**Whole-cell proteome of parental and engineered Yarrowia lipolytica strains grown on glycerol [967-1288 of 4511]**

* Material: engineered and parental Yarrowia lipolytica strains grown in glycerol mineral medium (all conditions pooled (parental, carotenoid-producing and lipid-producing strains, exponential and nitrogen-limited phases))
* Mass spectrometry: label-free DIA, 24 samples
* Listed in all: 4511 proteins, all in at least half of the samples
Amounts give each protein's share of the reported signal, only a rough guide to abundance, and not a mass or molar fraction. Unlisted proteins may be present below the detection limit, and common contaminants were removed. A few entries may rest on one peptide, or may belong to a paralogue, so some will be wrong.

Peptidase S8/S53 domain-containing protein (B0I71DRAFT_133412): 160 ppm, seen in 23 of 24; HSP20-like chaperone (B0I71DRAFT_135629): 160 ppm; NAD-dependent epimerase/dehydratase domain-containing protein (B0I71DRAFT_130950): 160 ppm; Bromodomain-containing protein (B0I71DRAFT_138387): 160 ppm; Acyl-CoA dehydrogenase/oxidase (B0I71DRAFT_129097): 160 ppm; DNA polymerase lambda (B0I71DRAFT_133070): 160 ppm; Ubiquitin carboxyl-terminal hydrolase (B0I71DRAFT_97827): 160 ppm; Actin-related protein 3 (B0I71DRAFT_128634): 160 ppm; SEC65: 160 ppm; Peroxisomal biogenesis factor 11 (B0I71DRAFT_134884): 160 ppm.
Glycogen synthase kinase 1 (B0I71DRAFT_136664): 160 ppm; Thioredoxin domain-containing protein (B0I71DRAFT_136240): 160 ppm; D-isomer specific 2-hydroxyacid dehydrogenase (B0I71DRAFT_133053): 160 ppm; Emp24/gp25L/p24 family/GOLD-domain-containing protein (B0I71DRAFT_128585): 160 ppm; Peptidyl-prolyl cis-trans isomerase (B0I71DRAFT_135273): 160 ppm; GTPase-activating protein GYP5 (B0I71DRAFT_105148): 160 ppm; PH domain-containing protein (B0I71DRAFT_131988): 150 ppm; Nup53/35/40-type RNA recognition motif-domain-containing protein (B0I71DRAFT_133539): 150 ppm; Large ribosomal subunit protein mL46 (B0I71DRAFT_132312): 150 ppm; Multifunctional tryptophan biosynthesis protein (B0I71DRAFT_126714): 150 ppm.
IWS1: 150 ppm; Mid2 domain-containing protein (B0I71DRAFT_35153): 150 ppm; ENTH domain-containing protein (B0I71DRAFT_137236): 150 ppm; Tubulin beta chain (B0I71DRAFT_176449): 150 ppm; Glutathione S-transferase (B0I71DRAFT_133432): 150 ppm; SYO1-like TPR repeats domain-containing protein (YALI1_F24130g): 150 ppm; 6-phosphofructo-2-kinase-domain-containing protein (B0I71DRAFT_136661): 150 ppm; Glycine cleavage system H protein (B0I71DRAFT_17744): 150 ppm, seen in 23 of 24; Succinyl-CoA:3-ketoacid-coenzyme A transferase (B0I71DRAFT_135964): 150 ppm; 3'(2'),5'-bisphosphate nucleotidase (B0I71DRAFT_128850): 150 ppm.
YALI0B15422p (YALI0_B15422g): 150 ppm; Uncharacterized protein (B0I71DRAFT_136193): 150 ppm; Ribosomal protein L38e (B0I71DRAFT_127120): 150 ppm; Aldehyde dehydrogenase domain-containing protein (YALI1_A20398g): 150 ppm; HEM3: 150 ppm; anthranilate synthase (B0I71DRAFT_126896): 150 ppm; DPH5: 150 ppm; RKI1: 150 ppm; NADH dehydrogenase [ubiquinone] iron-sulfur protein 5 (B0I71DRAFT_135789): 150 ppm; homogentisate 1,2-dioxygenase (B0I71DRAFT_130513): 150 ppm.
Large ribosomal subunit protein uL4m (B0I71DRAFT_113555): 150 ppm; NADH-ubiquinone oxidoreductase (B0I71DRAFT_134276): 150 ppm; CLU1: 150 ppm; SAM-dependent RNA methyltransferase (B0I71DRAFT_133791): 150 ppm; Putative molybdopterin binding domain-domain-containing protein (B0I71DRAFT_129802): 150 ppm; E3 ubiquitin ligase complex SCF subunit (B0I71DRAFT_134563): 150 ppm; Peptidase M20 dimerisation domain-containing protein (B0I71DRAFT_132631): 150 ppm; YALI0B21692p (YALI0_B21692g): 150 ppm; non-specific serine/threonine protein kinase (B0I71DRAFT_127208): 150 ppm; Pyridoxamine 5'-phosphate oxidase N-terminal domain-containing protein (B0I71DRAFT_134720): 150 ppm.
LETM1-like protein-domain-containing protein (B0I71DRAFT_134124): 150 ppm; POT family-domain-containing protein (B0I71DRAFT_130527): 150 ppm; Acyl carrier protein (B0I71DRAFT_165126): 150 ppm; Histone-binding protein RBBP4-like N-terminal domain-containing protein (YALI1_A01717g): 150 ppm; NAD(+) diphosphatase (B0I71DRAFT_127211): 150 ppm; YALI0A17853p (YALI0_A17853g): 150 ppm; NAD-dependent epimerase/dehydratase domain-containing protein (B0I71DRAFT_132004): 150 ppm; allantoinase (B0I71DRAFT_135677): 150 ppm; TLC domain-domain-containing protein (B0I71DRAFT_2401): 150 ppm; Uncharacterized protein (B0I71DRAFT_126580): 150 ppm.
Ras family-domain-containing protein (B0I71DRAFT_128888): 150 ppm; Very-long-chain 3-oxoacyl-CoA reductase (YALI0A06787g): 150 ppm; YALI0C05665p (YALI0_C05665g): 150 ppm; Thioredoxin-like protein (B0I71DRAFT_160608): 150 ppm; Uncharacterized protein (B0I71DRAFT_133415): 150 ppm; S-adenosyl-L-methionine-dependent methyltransferase (B0I71DRAFT_165393): 150 ppm; ABC1 family-domain-containing protein (B0I71DRAFT_127521): 150 ppm; Oxidoreductase (B0I71DRAFT_133110): 150 ppm; SNU13: 150 ppm; Arf-GAP domain-containing protein (B0I71DRAFT_136744): 150 ppm.
Sodium/hydrogen exchanger (B0I71DRAFT_90546): 150 ppm; KRR1 small subunit processome component (B0I71DRAFT_172171): 150 ppm; Dipeptidyl peptidase IV N-terminal region-domain-containing protein (B0I71DRAFT_86711): 150 ppm; V-type proton ATPase subunit a (B0I71DRAFT_135114): 150 ppm; P-loop containing nucleoside triphosphate hydrolase protein (B0I71DRAFT_127894): 150 ppm; Proteasome subunit beta (YALI1_E38526g): 150 ppm; SPX domain-containing protein (YALI1_C14498g): 150 ppm; MRPS9: 150 ppm; Histone deacetylase domain-domain-containing protein (B0I71DRAFT_134260): 140 ppm, seen in 20 of 24; Small ribosomal subunit protein mS33 (YALI1_E18326g): 140 ppm.
YALI0B18194p (YALI0_B18194g): 140 ppm, seen in 18 of 24; AXP1: 140 ppm, seen in 20 of 24; Coatomer subunit beta' (B0I71DRAFT_95065): 140 ppm; Mitochondrial carrier domain-containing protein (B0I71DRAFT_130971): 140 ppm; YALI0C03443p (YALI0_C03443g): 140 ppm; UTP10: 140 ppm; Small ribosomal subunit protein mS29 (YALI0_C13706g): 140 ppm; Ribosome biogenesis regulatory protein (B0I71DRAFT_137128): 140 ppm; LsmAD domain-domain-containing protein (B0I71DRAFT_134438): 140 ppm; YALI0D15840p (YALI0_D15840g): 140 ppm.
VHS domain-containing protein (B0I71DRAFT_131001): 140 ppm; Mitochondrial carrier domain-containing protein (B0I71DRAFT_130052): 140 ppm; IMP4: 140 ppm; Large ribosomal subunit protein mL53 (B0I71DRAFT_126765): 140 ppm; RRM domain-containing protein (YALI1_F11277g): 140 ppm; U3 small nucleolar ribonucleoprotein protein IMP3 (B0I71DRAFT_131644): 140 ppm; cystathionine gamma-synthase (YALI0_D17402g): 140 ppm, seen in 21 of 24; Man1-Src1p-C-terminal domain-domain-containing protein (B0I71DRAFT_79186): 140 ppm; Uncharacterized protein (B0I71DRAFT_174323): 140 ppm; YALI0B08074p (YALI0_B08074g): 140 ppm.
Actin family (B0I71DRAFT_135949): 140 ppm; MCA1: 140 ppm; Probable electron transfer flavoprotein subunit alpha (YALI1_E16359g): 140 ppm; YALI0E05511p (YALI0_E05511g): 140 ppm; Complex III subunit 9 (B0I71DRAFT_131762): 140 ppm; Signal recognition particle subunit SRP68 (B0I71DRAFT_131887): 140 ppm; Amine oxidase domain-containing protein (B0I71DRAFT_134425): 140 ppm; Flavo protein-like protein (B0I71DRAFT_134697): 140 ppm; vesicle-fusing ATPase (B0I71DRAFT_113232): 140 ppm; Translation initiation factor eIF2B subunit gamma (B0I71DRAFT_127813): 140 ppm.
Uncharacterized protein (B0I71DRAFT_127097): 140 ppm; ribonuclease H (B0I71DRAFT_131563): 140 ppm; Proteasome subunit beta (B0I71DRAFT_127125): 140 ppm; Translation initiation factor eIF2B subunit delta (B0I71DRAFT_126310): 140 ppm; Bystin-domain-containing protein (B0I71DRAFT_133619): 140 ppm; Protein Zds1 C-terminal domain-containing protein (B0I71DRAFT_174321): 140 ppm; Cse1-domain-containing protein (B0I71DRAFT_128511): 140 ppm; DUF4045 domain-containing protein (B0I71DRAFT_160576): 140 ppm; 116 kDa U5 small nuclear ribonucleoprotein component (B0I71DRAFT_134264): 140 ppm; Ribosomal protein L1p/L10e family-domain-containing protein (B0I71DRAFT_130011): 140 ppm.
D-isomer specific 2-hydroxyacid dehydrogenase (B0I71DRAFT_126610): 140 ppm; Peptidase M20 dimerisation domain-containing protein (B0I71DRAFT_135169): 140 ppm; Succinate/fumarate mitochondrial transporter (YALI1_E41148g): 140 ppm; RBK1: 140 ppm; Immunoglobulin E-set (B0I71DRAFT_133073): 140 ppm; Nucleolar protein 2 (B0I71DRAFT_127072): 140 ppm; glutaminase (B0I71DRAFT_77583): 140 ppm; Eukaryotic translation initiation factor 3 subunit L (YALI0D03399g): 140 ppm; EFM5: 140 ppm; GTP-binding protein RHO3 (B0I71DRAFT_131654): 140 ppm.
V-type proton ATPase subunit G (B0I71DRAFT_129003): 140 ppm; PMR1: 140 ppm; Histone deacetylase (B0I71DRAFT_132442): 140 ppm; ZPR1 zinc-finger domain-domain-containing protein (B0I71DRAFT_127695): 140 ppm; Nucleolar GTP-binding protein 1 (B0I71DRAFT_135660): 140 ppm; TIP-1 family-domain-containing protein (B0I71DRAFT_164733): 140 ppm, seen in 23 of 24; Emp24/gp25L/p24 family/GOLD-domain-containing protein (B0I71DRAFT_130230): 140 ppm; YALI0F29997p (YALI0_F29997g): 140 ppm; SET domain-containing protein (B0I71DRAFT_126799): 140 ppm; VPS10 domain-containing protein (B0I71DRAFT_133216): 140 ppm.
Citrate synthase (B0I71DRAFT_126343): 130 ppm; Uncharacterized protein (B0I71DRAFT_134380): 130 ppm, seen in 23 of 24; Dolichyl-diphosphooligosaccharide--protein glycosyltransferase subunit 1 (B0I71DRAFT_172013): 130 ppm; TRM10: 130 ppm; DUF1776-domain-containing protein (B0I71DRAFT_136053): 130 ppm; RNA polymerase I subunit RPA14-domain-containing protein (B0I71DRAFT_133097): 130 ppm; MZM1: 130 ppm; DNA-directed RNA polymerase subunit beta (B0I71DRAFT_129989): 130 ppm; Uncharacterized protein (B0I71DRAFT_126452): 130 ppm; Oxysterol-binding protein-domain-containing protein (B0I71DRAFT_165333): 130 ppm.
RRM domain-containing protein (B0I71DRAFT_135414): 130 ppm; RNA polymerase I associated factor, A49-like protein (B0I71DRAFT_133217): 130 ppm; YALI0B02574p (YALI0_B02574g): 130 ppm; ARG2: 130 ppm; ESF2: 130 ppm; Uncharacterized protein (B0I71DRAFT_131413): 130 ppm; Mitochondrial intermembrane space import and assembly protein 40 (B0I71DRAFT_127792): 130 ppm; Uncharacterized protein (B0I71DRAFT_161341): 130 ppm; T-complex protein 1 subunit eta (B0I71DRAFT_134466): 130 ppm; Thioredoxin-like protein (B0I71DRAFT_128816): 130 ppm.
Coatomer subunit gamma (YALI0_F03454g): 130 ppm; ATG8: 130 ppm, seen in 23 of 24; Vesicular-fusion protein SEC18 (B0I71DRAFT_132092): 130 ppm; MEF1: 130 ppm; sterol 14alpha-demethylase (B0I71DRAFT_130118): 130 ppm; ADF-H domain-containing protein (B0I71DRAFT_138858): 130 ppm; Large ribosomal subunit protein uL11m (B0I71DRAFT_97219): 130 ppm; JAB1/Mov34/MPN/PAD-1 ubiquitin protease-domain-containing protein (B0I71DRAFT_103381): 130 ppm; DBP5: 130 ppm; DHH1: 130 ppm.
Ferrochelatase (B0I71DRAFT_133449): 130 ppm; RRM domain-containing protein (B0I71DRAFT_176709): 130 ppm; Succinate dehydrogenase assembly factor 3 (B0I71DRAFT_129411): 130 ppm, seen in 21 of 24; D-lactate dehydrogenase (cytochrome) (B0I71DRAFT_126508): 130 ppm; Small ribosomal subunit protein uS10m (B0I71DRAFT_135694): 130 ppm; Anp1-domain-containing protein (B0I71DRAFT_130769): 130 ppm; GTP cyclohydrolase II (B0I71DRAFT_126456): 130 ppm; COX23: 130 ppm; inorganic diphosphatase (B0I71DRAFT_128319): 130 ppm; U1 small nuclear ribonucleoprotein component SNU71 (YALI0_B20460g): 130 ppm.
TRM8: 130 ppm; Uncharacterized protein (B0I71DRAFT_13007): 130 ppm; non-specific serine/threonine protein kinase (B0I71DRAFT_173942): 130 ppm; Ubiquitin carboxyl-terminal hydrolase 2 (B0I71DRAFT_134584): 130 ppm; 5'-3' exoribonuclease 1 (B0I71DRAFT_133755): 130 ppm; Armadillo-type protein (B0I71DRAFT_126110): 130 ppm; E3 ubiquitin-protein ligase (B0I71DRAFT_123547): 130 ppm; Ribosomal RNA small subunit methyltransferase NEP1 (B0I71DRAFT_126405): 130 ppm; J domain-containing protein (B0I71DRAFT_129848): 130 ppm; Probable thiopurine S-methyltransferase (YALI0E05467g): 130 ppm.
SEC22: 130 ppm; PHO85: 130 ppm; Glutamine-dependent NAD(+) synthetase (B0I71DRAFT_127989): 120 ppm; CAP1: 120 ppm; ATP-dependent RNA helicase (YALI0_F08833g): 120 ppm; CFEM domain-containing protein (B0I71DRAFT_162778): 120 ppm; Vacuolar protein sorting-associated protein 74 (YALI0_D03575g): 120 ppm; Hsp90 chaperone protein kinase-targeting subunit (B0I71DRAFT_132799): 120 ppm; YALI0C21538p (YALI0_C21538g): 120 ppm; Vacuolar protein sorting-associated protein 1 (B0I71DRAFT_126793): 120 ppm.
Uncharacterized protein (B0I71DRAFT_130079): 120 ppm; YALI0F08965p (YALI0_F08965g): 120 ppm; Tryptophan synthase beta subunit-like PLP-dependent enzyme (B0I71DRAFT_130300): 120 ppm; Uncharacterized protein (B0I71DRAFT_131995): 120 ppm; Obg-like ATPase homolog (B0I71DRAFT_131489): 120 ppm, seen in 23 of 24; Lysophospholipase (B0I71DRAFT_131958): 120 ppm; N-terminal methionine N(alpha)-acetyltransferase NatE (B0I71DRAFT_4421): 120 ppm; Glycolipid transfer protein domain-containing protein (B0I71DRAFT_133338): 120 ppm; DNA-directed RNA polymerase subunit (B0I71DRAFT_121157): 120 ppm; Eukaryotic translation initiation factor 3 subunit F (YALI0E26851g): 120 ppm.
YALI0A14542p (YALI0_A14542g): 120 ppm; Casein kinase II subunit alpha (B0I71DRAFT_133803): 120 ppm; DBP4: 120 ppm; V-type proton ATPase subunit (B0I71DRAFT_154260): 120 ppm; Uncharacterized protein (B0I71DRAFT_129610): 120 ppm; Calponin homology domain-containing protein (B0I71DRAFT_33250): 120 ppm; TRM82: 120 ppm; Uncharacterized protein (B0I71DRAFT_127728): 120 ppm; DNA polymerase phi-domain-containing protein (B0I71DRAFT_126361): 120 ppm; DUS3: 120 ppm.
BRE1: 120 ppm; YALI0E12419p (YALI0_E12419g): 120 ppm; Metallo-dependent phosphatase-like protein (B0I71DRAFT_137166): 120 ppm; Uncharacterized protein (B0I71DRAFT_133983): 120 ppm; J domain-containing protein (YALI1_A18273g): 120 ppm; ND1: 120 ppm; ubiquitinyl hydrolase 1 (YALI1_D20202g): 120 ppm; P-loop containing nucleoside triphosphate hydrolase protein (B0I71DRAFT_136992): 120 ppm; 3-oxoacyl-[acyl-carrier-protein] synthase (B0I71DRAFT_126820): 120 ppm; YALI0F07260p (YALI0_F07260g): 120 ppm.
Galactose-1-phosphate uridylyltransferase (B0I71DRAFT_128726): 120 ppm; Methylenetetrahydrofolate reductase-domain-containing protein (B0I71DRAFT_135942): 120 ppm; Uncharacterized protein (B0I71DRAFT_129662): 120 ppm; Cytochrome c oxidase assembly protein PET191-domain-containing protein (B0I71DRAFT_136213): 120 ppm, seen in 22 of 24; Actin-related protein 2/3 complex subunit (B0I71DRAFT_133711): 120 ppm; Uncharacterized protein (B0I71DRAFT_132927): 120 ppm; N7BML: 120 ppm; Putative FMN-binding domain-domain-containing protein (B0I71DRAFT_128799): 120 ppm; Uncharacterized protein (YALI1_E08828g): 120 ppm; Chaperonin 10-like protein (B0I71DRAFT_129091): 120 ppm.
YALI0F30349p (YALI0_F30349g): 120 ppm; HMA domain-containing protein (YALI1_B23771g): 120 ppm; Uncharacterized protein (B0I71DRAFT_135362): 120 ppm; S1-like domain-containing protein (B0I71DRAFT_135126): 120 ppm; AFG1-like ATPase-domain-containing protein (B0I71DRAFT_136746): 120 ppm; GTP cyclohydrolase N terminal-domain-containing protein (B0I71DRAFT_159097): 120 ppm, seen in 23 of 24; Guanine nucleotide binding protein, alpha subunit (B0I71DRAFT_122841): 120 ppm; SEC62: 120 ppm; Large ribosomal subunit protein mL40 (B0I71DRAFT_135466): 120 ppm; Mitochondrial adapter protein MCP1 transmembrane domain-containing protein (B0I71DRAFT_136376): 120 ppm.
FAD dependent oxidoreductase (B0I71DRAFT_28457): 120 ppm; Altered inheritance of mitochondria protein 21 (B0I71DRAFT_23527): 120 ppm; Armadillo-type protein (B0I71DRAFT_131645): 120 ppm; Transcription initiation factor IIE subunit beta (B0I71DRAFT_126560): 120 ppm; Cell division control protein 10 (B0I71DRAFT_129739): 120 ppm; Fatty acid desaturase-domain-containing protein (B0I71DRAFT_127044): 120 ppm; LSM4: 120 ppm; PWWP domain-containing protein (B0I71DRAFT_130070): 120 ppm; Acyl-CoA N-acyltransferase (B0I71DRAFT_130163): 120 ppm; Protein-tyrosine phosphatase-like protein (B0I71DRAFT_134690): 120 ppm.
S1 motif domain-containing protein (B0I71DRAFT_135926): 120 ppm; EH domain-containing and endocytosis protein 1 (B0I71DRAFT_176129): 120 ppm; P-loop containing nucleoside triphosphate hydrolase protein (B0I71DRAFT_90738): 120 ppm; Mitochondrial protein from FMP27-domain-containing protein (B0I71DRAFT_172785): 120 ppm; SLA1: 120 ppm; Uncharacterized protein (B0I71DRAFT_135866): 120 ppm; GATA-type domain-containing protein (B0I71DRAFT_134289): 120 ppm; NAD(P)-binding domain-containing protein (B0I71DRAFT_128972): 120 ppm; RRM domain-containing protein (B0I71DRAFT_129306): 120 ppm; YALI0D08976p (YALI0_D08976g): 120 ppm.
RRM domain-containing protein (B0I71DRAFT_130761): 120 ppm; Snf7-domain-containing protein (B0I71DRAFT_126323): 120 ppm; Uncharacterized protein (B0I71DRAFT_158010): 120 ppm, seen in 15 of 24; Small ribosomal subunit protein mS35 (B0I71DRAFT_131980): 110 ppm; YALI0D04444p (YALI0_D04444g): 110 ppm; COA3: 110 ppm; guanosine-diphosphatase (B0I71DRAFT_135702): 110 ppm; Transmembrane 9 superfamily member (B0I71DRAFT_129070): 110 ppm; VAC8: 110 ppm; Noc2p family-domain-containing protein (B0I71DRAFT_137167): 110 ppm.
NADP-dependent oxidoreductase domain-containing protein (B0I71DRAFT_126128): 110 ppm; Ribonucleoside-diphosphate reductase (B0I71DRAFT_135147): 110 ppm; YALI0C16753p (YALI0_C16753g): 110 ppm; ANL2: 110 ppm; SGTA homodimerisation domain-containing protein (B0I71DRAFT_161490): 110 ppm; PAH1: 110 ppm; Alb1-domain-containing protein (B0I71DRAFT_134030): 110 ppm; Uncharacterized protein (B0I71DRAFT_119782): 110 ppm; DDB1- and CUL4-associated factor 13 (B0I71DRAFT_132182): 110 ppm; Baeyer-Villiger monooxygenase (YALI1_E09924g): 110 ppm.
thioredoxin-dependent peroxiredoxin (B0I71DRAFT_148843): 110 ppm; SCO1/SenC-domain-containing protein (B0I71DRAFT_39802): 110 ppm, seen in 22 of 24; RNA helicase (B0I71DRAFT_96039): 110 ppm; YALI0C05258p (YALI0_C05258g): 110 ppm, seen in 23 of 24; P-loop containing nucleoside triphosphate hydrolase protein (B0I71DRAFT_175875): 110 ppm; Putative transcription factor kapC (YALI1_D10007g): 110 ppm; ERV25: 110 ppm; ADP/ATP translocase (YALI1_F26167g): 110 ppm, seen in 22 of 24; YALI0E33935p (YALI0_E33935g): 110 ppm; Alpha/Beta hydrolase protein (B0I71DRAFT_133901): 110 ppm.
NSA2: 110 ppm; D-lactate dehydratase (B0I71DRAFT_98799): 110 ppm; PLC-like phosphodiesterase (B0I71DRAFT_126737): 110 ppm; Amino acid/polyamine transporter I (B0I71DRAFT_123675): 110 ppm, seen in 15 of 24; Septin-domain-containing protein (B0I71DRAFT_144941): 110 ppm; Small ribosomal subunit protein uS8m (B0I71DRAFT_127916): 110 ppm, seen in 21 of 24; ARP4: 110 ppm; Arf-GAP domain-containing protein (B0I71DRAFT_126565): 110 ppm; Pre-mRNA-splicing factor brr2 (YALI1_F27574g): 110 ppm; Mitochondrial ribosomal protein subunit L20-domain-containing protein (B0I71DRAFT_127389): 110 ppm.
S-formylglutathione hydrolase (YALI0_C20405g): 110 ppm; UBX domain-containing protein (B0I71DRAFT_127239): 110 ppm; catechol O-methyltransferase (B0I71DRAFT_129742): 110 ppm; Uncharacterized protein (B0I71DRAFT_135585): 110 ppm; Peroxisomal ATPase PEX1 (B0I71DRAFT_97384): 110 ppm; SRP54: 110 ppm; Cytidine deaminase (B0I71DRAFT_133911): 110 ppm; FIST domain-containing protein (B0I71DRAFT_130344): 110 ppm; phosphoserine phosphatase (B0I71DRAFT_133491): 110 ppm; Phytase-like domain-containing protein (B0I71DRAFT_130957): 110 ppm.
YALI0B18480p (YALI0_B18480g): 110 ppm; DNA-directed RNA polymerase subunit (B0I71DRAFT_152618): 110 ppm.